# TG 16:0_32:4

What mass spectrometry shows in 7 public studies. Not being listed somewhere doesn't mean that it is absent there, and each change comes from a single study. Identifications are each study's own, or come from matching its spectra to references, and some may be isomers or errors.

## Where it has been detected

- blood plasma (Homo sapiens): 3 studies
- blood serum (Homo sapiens): 1 study
- liver (Mus musculus): 1 study
- white adipose tissue (Myotis lucifugus): 1 study

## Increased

- TLR4 ligand (48 h) vs no ligand, both preloaded with acetylated LDL [bone marrow-derived macrophages from male C57BL/6J mice]: quantified only in TLR4 + AcLDL (n=4)
- TLR7 ligand (48 h) vs no ligand, both preloaded with acetylated LDL [bone marrow-derived macrophages from male C57BL/6J mice]: quantified only in TLR7 + AcLDL (n=4)

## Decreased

- chronic 10% CCl4 vs olive oil control [liver of adult male mice]: 4.1× (n=6)